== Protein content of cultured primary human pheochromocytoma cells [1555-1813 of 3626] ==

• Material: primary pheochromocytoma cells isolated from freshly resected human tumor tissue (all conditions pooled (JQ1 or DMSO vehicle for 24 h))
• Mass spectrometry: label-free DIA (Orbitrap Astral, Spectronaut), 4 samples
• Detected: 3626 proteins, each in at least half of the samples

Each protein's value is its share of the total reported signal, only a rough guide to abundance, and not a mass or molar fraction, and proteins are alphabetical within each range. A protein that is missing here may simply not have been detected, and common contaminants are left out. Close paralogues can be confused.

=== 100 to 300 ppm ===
• ANXA1, Annexin A1 [P04083]
• ARGLU1, Arginine and glutamate-rich protein 1 [Q9NWB6]
• ARL8A, ADP-ribosylation factor-like protein 8A [Q96BM9]
• ATL2, Atlastin-2 [Q8NHH9]
• ATXN2L, Ataxin-2-like protein [Q8WWM7]
• CHMP5, Charged multivesicular body protein 5 [Q9NZZ3]
• CPT1B, Carnitine O-palmitoyltransferase 1, muscle isoform [Q92523]
• CSNK2B, Casein kinase II subunit beta [P67870]
• DDX23, Probable ATP-dependent RNA helicase DDX23 [Q9BUQ8]
• DOCK7, Dedicator of cytokinesis protein 7 [Q96N67]
• DST, Dystonin [Q03001]
• EDC4, Enhancer of mRNA-decapping protein 4 [Q6P2E9]
• EDEM3, ER degradation-enhancing alpha-mannosidase-like protein 3 [Q9BZQ6]
• EMC2, ER membrane protein complex subunit 2 [Q15006]
• EPS15L1, Epidermal growth factor receptor substrate 15-like 1 [Q9UBC2]
• ERMP1, Endoplasmic reticulum metallopeptidase 1 [Q7Z2K6]
• GYG1, Glycogenin-1 [P46976]
• LAMA2, Laminin subunit alpha-2 [P24043]
• LANCL1, Glutathione S-transferase LANCL1 [O43813]
• LSAMP, Limbic system-associated membrane protein [Q13449]
• MAOA, Amine oxidase [flavin-containing] A [P21397]
• MRPL9, Large ribosomal subunit protein bL9m [Q9BYD2]
• MTCL3, Microtubule cross-linking factor 3 [Q5TF21]
• MTX1, Metaxin-1 [Q13505]
• MYG1, MYG1 exonuclease [Q9HB07]
• NAXD, ATP-dependent (S)-NAD(P)H-hydrate dehydratase [Q8IW45]
• NUCB2, Nucleobindin-2 [P80303]
• PCNP, PEST proteolytic signal-containing nuclear protein [Q8WW12]
• PIN1, Peptidyl-prolyl cis-trans isomerase NIMA-interacting 1 [Q13526]
• PPP1R12A, Protein phosphatase 1 regulatory subunit 12A [O14974]
• PRPF3, U4/U6 small nuclear ribonucleoprotein Prp3 [O43395]
• PTPN9, Tyrosine-protein phosphatase non-receptor type 9 [P43378]
• PURB, Transcriptional regulator protein Pur-beta [Q96QR8]
• S100A16, Protein S100-A16 [Q96FQ6]
• SEC24D, Protein transport protein Sec24D [O94855]
• SEL1L, Protein sel-1 homolog 1 [Q9UBV2]
• SORBS3, Vinexin [O60504]
• SRM, Spermidine synthase [P19623]
• SUPT4H1, Transcription elongation factor SPT4 [P63272]
• TMCO1, Calcium load-activated calcium channel [Q9UM00]
• TMOD2, Tropomodulin-2 [Q9NZR1]
• TPT1, Translationally-controlled tumor protein [P13693]
• TSG101, Tumor susceptibility gene 101 protein [Q99816]
• TUBB3, Tubulin beta-3 chain [Q13509]
• UBXN6, UBX domain-containing protein 6 [Q9BZV1]
• WDFY1, WD repeat and FYVE domain-containing protein 1 [Q8IWB7]
• ZNF326, DBIRD complex subunit ZNF326 [Q5BKZ1]

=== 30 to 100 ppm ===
• ABHD12, Lysophosphatidylserine lipase ABHD12 [Q8N2K0]
• ABHD4, (Lyso)-N-acylphosphatidylethanolamine lipase [Q8TB40]
• ABHD6, Monoacylglycerol lipase ABHD6 [Q9BV23]
• ACACA, Acetyl-CoA carboxylase 1 [Q13085]
• ADAM10, Disintegrin and metalloproteinase domain-containing protein 10 [O14672]
• ADPRH, ADP-ribosylhydrolase ARH1 [P54922]
• ADSS2, Adenylosuccinate synthetase isozyme 2 [P30520]
• AGFG1, Arf-GAP domain and FG repeat-containing protein 1 [P52594]
• AIMP2, Aminoacyl tRNA synthase complex-interacting multifunctional protein 2 [Q13155]
• ALDH1A1, Aldehyde dehydrogenase 1A1 [P00352]
• ALG2, Alpha-1,3/1,6-mannosyltransferase ALG2 [Q9H553]
• AMPD2, AMP deaminase 2 [Q01433]
• ARVCF, Splicing regulator ARVCF [O00192]
• ATL1, Atlastin-1 [Q8WXF7]
• ATP1B2, Sodium/potassium-transporting ATPase subunit beta-2 [P14415]
• ATP5PD, ATP synthase peripheral stalk subunit d, mitochondrial [O75947]
• ATP6AP1, V-type proton ATPase subunit S1 [Q15904]
• AZGP1, Zinc-alpha-2-glycoprotein [P25311]
• BCKDHA, 2-oxoisovalerate dehydrogenase subunit alpha, mitochondrial [P12694]
• BCL7A/BCL7B, B-cell CLL/lymphoma 7 protein family member A [Q4VC05]
• BOLA3, BolA-like protein 3 [Q53S33]
• BPHL, Serine hydrolase BPHL [Q86WA6]
• C1R, Complement C1r subcomponent [P00736]
• CAB39L, Calcium-binding protein 39-like [Q9H9S4]
• CACYBP, Calcyclin-binding protein [Q9HB71]
• CASK, Peripheral plasma membrane protein CASK [O14936]
• CAVIN1, Caveolae-associated protein 1 [Q6NZI2]
• CBX5, Chromobox protein homolog 5 [P45973]
• CD99L2, CD99 antigen-like protein 2 [Q8TCZ2]
• CDC37, Hsp90 co-chaperone Cdc37 [Q16543]
• CDK5RAP3, CDK5 regulatory subunit-associated protein 3 [Q96JB5]
• CENPV, Centromere protein V [Q7Z7K6]
• CHERP, Calcium homeostasis endoplasmic reticulum protein [Q8IWX8]
• CHMP1B, Charged multivesicular body protein 1b [Q7LBR1]
• CHMP3, Charged multivesicular body protein 3 [Q9Y3E7]
• CISD2, CDGSH iron-sulfur domain-containing protein 2 [Q8N5K1]
• CKAP5, Cytoskeleton-associated protein 5 [Q14008]
• CLIP1, CAP-Gly domain-containing linker protein 1 [P30622]
• CLIP2, CAP-Gly domain-containing linker protein 2 [Q9UDT6]
• CLPX, ATP-dependent clpX-like chaperone, mitochondrial [O76031]
• CMAS, N-acylneuraminate cytidylyltransferase [Q8NFW8]
• CMTR1, Cap-specific mRNA (nucleoside-2'-O-)-methyltransferase 1 [Q8N1G2]
• CNOT1, CCR4-NOT transcription complex subunit 1 [A5YKK6]
• CNRIP1, CB1 cannabinoid receptor-interacting protein 1 [Q96F85]
• COASY, Bifunctional coenzyme A synthase [Q13057]
• COPG2, Coatomer subunit gamma-2 [Q9UBF2]
• CPNE3, Copine-3 [O75131]
• CSNK1D, Casein kinase I isoform delta [P48730]
• CSTF3, Cleavage stimulation factor subunit 3 [Q12996]
• CUL3, Cullin-3 [Q13618]
• CUL4B, Cullin-4B [Q13620]
• DAZAP1, DAZ-associated protein 1 [Q96EP5]
• DBNL, Drebrin-like protein [Q9UJU6]
• DCTN6, Dynactin subunit 6 [O00399]
• DDX42, ATP-dependent RNA helicase DDX42 [Q86XP3]
• DHODH, Dihydroorotate dehydrogenase (quinone), mitochondrial [Q02127]
• DKC1, H/ACA ribonucleoprotein complex subunit DKC1 [O60832]
• DMD, Dystrophin [P11532]
• DNAJB1, DnaJ homolog subfamily B member 1 [P25685]
• DNAJB2, DnaJ homolog subfamily B member 2 [P25686]
• DNAJB6, DnaJ homolog subfamily B member 6 [O75190]
• DNAJC2, DnaJ homolog subfamily C member 2 [Q99543]
• DPYSL5, Dihydropyrimidinase-related protein 5 [Q9BPU6]
• DR1, Protein Dr1 [Q01658]
• DRG2, Developmentally-regulated GTP-binding protein 2 [P55039]
• DYNC1LI2, Cytoplasmic dynein 1 light intermediate chain 2 [O43237]
• ECHDC3, Enoyl-CoA hydratase domain-containing protein 3, mitochondrial [Q96DC8]
• EDF1, Endothelial differentiation-related factor 1 [O60869]
• EIF3M, Eukaryotic translation initiation factor 3 subunit M [Q7L2H7]
• ELAPOR2, Endosome/lysosome-associated apoptosis and autophagy regulator family member 2 [A8MWY0]
• ELP3, Elongator complex protein 3 [Q9H9T3]
• ENSA, Alpha-endosulfine [O43768]
• ENY2, Transcription and mRNA export factor ENY2 [Q9NPA8]
• ESD, S-formylglutathione hydrolase [P10768]
• FAM98A, Protein FAM98A [Q8NCA5]
• FECH, Ferrochelatase, mitochondrial [P22830]
• FKBP8, Peptidyl-prolyl cis-trans isomerase FKBP8 [Q14318]
• GALK2, N-acetylgalactosamine kinase [Q01415]
• GALNS, N-acetylgalactosamine-6-sulfatase [P34059]
• GAR1, H/ACA ribonucleoprotein complex subunit 1 [Q9NY12]
• GARS1, Glycine--tRNA ligase [P41250]
• GART, Trifunctional purine biosynthetic protein adenosine-3 [P22102]
• GATAD2B, Transcriptional repressor p66-beta [Q8WXI9]
• GBA1, Lysosomal acid glucosylceramidase [P04062]
• GCH1, GTP cyclohydrolase 1 [P30793]
• GLRX3, Glutaredoxin-3 [O76003]
• GOLM2, Protein GOLM2 [Q6P4E1]
• GRIPAP1, GRIP1-associated protein 1 [Q4V328]
• GUCY1B1, Guanylate cyclase soluble subunit beta-1 [Q02153]
• H6PD, GDH/6PGL endoplasmic bifunctional protein [O95479]
• HDAC2, Histone deacetylase 2 [Q92769]
• HGS, Hepatocyte growth factor-regulated tyrosine kinase substrate [O14964]
• HID1, Protein HID1 [Q8IV36]
• HNRNPLL, Heterogeneous nuclear ribonucleoprotein L-like [Q8WVV9]
• HOOK3, Protein Hook homolog 3 [Q86VS8]
• HRG, Histidine-rich glycoprotein [P04196]
• HS2ST1, Heparan sulfate 2-O-sulfotransferase 1 [Q7LGA3]
• HSD17B13, 17-beta-hydroxysteroid dehydrogenase 13 [Q7Z5P4]
• HSPA12A, Heat shock 70 kDa protein 12A [O43301]
• HSPH1, Heat shock protein 105 kDa [Q92598]
• IDE, Insulin-degrading enzyme [P14735]
• ISCU, Iron-sulfur cluster assembly enzyme ISCU [Q9H1K1]
• IST1, IST1 homolog [P53990]
• KDELR1, ER lumen protein-retaining receptor 1 [P24390]
• KDM1A, Lysine-specific histone demethylase 1A [O60341]
• KIF13B, Kinesin-like protein KIF13B [Q9NQT8]
• KIF1A, Kinesin-like protein KIF1A [Q12756]
• KIF2A, Kinesin-like protein KIF2A [O00139]
• KIF5C, Kinesin heavy chain isoform 5C [O60282]
• KPNA4, Importin subunit alpha-3 [O00629]
• LAMA4, Laminin subunit alpha-4 [Q16363]
• LAMTOR1, Ragulator complex protein LAMTOR1 [Q6IAA8]
• LGMN, Legumain [Q99538]
• LRRC47, Leucine-rich repeat-containing protein 47 [Q8N1G4]
• MAGT1, Dolichyl-diphosphooligosaccharide--protein glycosyltransferase subunit MAGT1 [Q9H0U3]
• MBOAT7, Membrane-bound acylglycerophosphatidylinositol O-acyltransferase MBOAT7 [Q96N66]
• MCCC2, Methylcrotonoyl-CoA carboxylase beta chain, mitochondrial [Q9HCC0]
• MCTS1, Malignant T-cell-amplified sequence 1 [Q9ULC4]
• MFAP2, Microfibrillar-associated protein 2 [P55001]
• MRI1, Methylthioribose-1-phosphate isomerase [Q9BV20]
• MT-ND1, NADH-ubiquinone oxidoreductase chain 1 [P03886]
• MTDH, Protein LYRIC [Q86UE4]
• MTPN, Myotrophin [P58546]
• MYBBP1A, Myb-binding protein 1A [Q9BQG0]
• NDUFA6, NADH dehydrogenase [ubiquinone] 1 alpha subcomplex subunit 6 [P56556]
• NDUFAB1, Acyl carrier protein, mitochondrial [O14561]
• NDUFS7, NADH dehydrogenase [ubiquinone] iron-sulfur protein 7, mitochondrial [O75251]
• NECAP1, Adaptin ear-binding coat-associated protein 1 [Q8NC96]
• NEDD4, E3 ubiquitin-protein ligase NEDD4 [P46934]
• NFIA, Nuclear factor 1 A-type [Q12857]
• NRM, Nurim [Q8IXM6]
• NUDT19, Acyl-coenzyme A diphosphatase NUDT19 [A8MXV4]
• NUP155, Nuclear pore complex protein Nup155 [O75694]
• PARVA, Alpha-parvin [Q9NVD7]
• PDE6D, Retinal rod rhodopsin-sensitive cGMP 3',5'-cyclic phosphodiesterase subunit delta [O43924]
• PDXDC1, Pyridoxal-dependent decarboxylase domain-containing protein 1 [Q6P996]
• PEX3, Peroxisomal biogenesis factor 3 [P56589]
• PFDN6, Prefoldin subunit 6 [O15212]
• PGK2, Phosphoglycerate kinase 2 [P07205]
• PIP4K2C, Phosphatidylinositol 5-phosphate 4-kinase type-2 gamma [Q8TBX8]
• PIP4P2, Type 2 phosphatidylinositol 4,5-bisphosphate 4-phosphatase [Q8N4L2]
• PKP1, Plakophilin-1 [Q13835]
• PLAA, Phospholipase A-2-activating protein [Q9Y263]
• POFUT1, GDP-fucose protein O-fucosyltransferase 1 [Q9H488]
• POLR2D, DNA-directed RNA polymerase II subunit RPB4 [O15514]
• PRKAR2A, cAMP-dependent protein kinase type II-alpha regulatory subunit [P13861]
• PRKRA, Interferon-inducible double-stranded RNA-dependent protein kinase activator A [O75569]
• PRMT5, Protein arginine N-methyltransferase 5 [O14744]
• PRPSAP1, Phosphoribosyl pyrophosphate synthase-associated protein 1 [Q14558]
• PRXL2A, Peroxiredoxin-like 2A [Q9BRX8]
• PSEN1/PSEN2, Presenilin-1 [P49768]
• PSMD12, 26S proteasome non-ATPase regulatory subunit 12 [O00232]
• PYCR3, Pyrroline-5-carboxylate reductase 3 [Q53H96]
• QARS1, Glutamine--tRNA ligase [P47897]
• RAB24, Ras-related protein Rab-24 [Q969Q5]
• RAB39B, Ras-related protein Rab-39B [Q96DA2]
• RAB3GAP2, Rab3 GTPase-activating protein non-catalytic subunit [Q9H2M9]
• RAB4A, Ras-related protein Rab-4A [P20338]
• RAE1, mRNA export factor RAE1 [P78406]
• RANGAP1, Ran GTPase-activating protein 1 [P46060]
• RAP2A, Ras-related protein Rap-2a [P10114]
• RBP1, Retinol-binding protein 1 [P09455]
• RCN1, Reticulocalbin-1 [Q15293]
• RNPS1, RNA-binding protein with serine-rich domain 1 [Q15287]
• RRAS, Ras-related protein R-Ras [P10301]
• SEC63, Translocation protein SEC63 homolog [Q9UGP8]
• SEPHS1, Selenide, water dikinase 1 [P49903]
• SEPTIN5, Septin-5 [Q99719]
• SERPINB9, Serpin B9 [P50453]
• SF1, Splicing factor 1 [Q15637]
• SF3A2, Splicing factor 3A subunit 2 [Q15428]
• SF3B4, Splicing factor 3B subunit 4 [Q15427]
• SHANK3, SH3 and multiple ankyrin repeat domains protein 3 [Q9BYB0]
• SLC6A4, Sodium-dependent serotonin transporter [P31645]
• SMOC2, SPARC-related modular calcium-binding protein 2 [Q9H3U7]
• SNW1, SNW domain-containing protein 1 [Q13573]
• SNX1, Sorting nexin-1 [Q13596]
• SNX4, Sorting nexin-4 [O95219]
• SOD1, Superoxide dismutase [Cu-Zn] [P00441]
• SRC, Proto-oncogene tyrosine-protein kinase Src [P12931]
• SRP72, Signal recognition particle subunit SRP72 [O76094]
• SRPRA, Signal recognition particle receptor subunit alpha [P08240]
• SRPRB, Signal recognition particle receptor subunit beta [Q9Y5M8]
• SRSF9, Serine/arginine-rich splicing factor 9 [Q13242]
• STK26, Serine/threonine-protein kinase 26 [Q9P289]
• STUB1, E3 ubiquitin-protein ligase CHIP [Q9UNE7]
• SUPT16H, FACT complex subunit SPT16 [Q9Y5B9]
• SYNE1, Nesprin-1 [Q8NF91]
• SYT7, Synaptotagmin-7 [O43581]
• SYTL4, Synaptotagmin-like protein 4 [Q96C24]
• TAGLN, Transgelin [Q01995]
• TBC1D15, TBC1 domain family member 15 [Q8TC07]
• TGM7, Protein-glutamine gamma-glutamyltransferase Z [Q96PF1]
• TIAL1, Nucleolysin TIAR [Q01085]
• TIMM8A, Mitochondrial import inner membrane translocase subunit Tim8 A [O60220]
• TIMP2, Metalloproteinase inhibitor 2 [P16035]
• TOMM22, Mitochondrial import receptor subunit TOM22 homolog [Q9NS69]
• TP53I11, Tumor protein p53-inducible protein 11 [O14683]
• TRAM1, Translocating chain-associated membrane protein 1 [Q15629]
• TSFM, Elongation factor Ts, mitochondrial [P43897]
• TUBB6, Tubulin beta-6 chain [Q9BUF5]
• TWF1, Twinfilin-1 [Q12792]
• UBL4A, Ubiquitin-like protein 4A [P11441]
• UBTF, Nucleolar transcription factor 1 [P17480]
• UFC1, Ubiquitin-fold modifier-conjugating enzyme 1 [Q9Y3C8]
• UFL1, E3 UFM1-protein ligase 1 [O94874]
• VAMP3, Vesicle-associated membrane protein 3 [Q15836]
• VPS4B, Vacuolar protein sorting-associated protein 4B [O75351]
• VTI1B, Vesicle transport through interaction with t-SNAREs homolog 1B [Q9UEU0]
• XPO7, Exportin-7 [Q9UIA9]
• YKT6, Synaptobrevin homolog YKT6 [O15498]
• ZFR, Zinc finger RNA-binding protein [Q96KR1]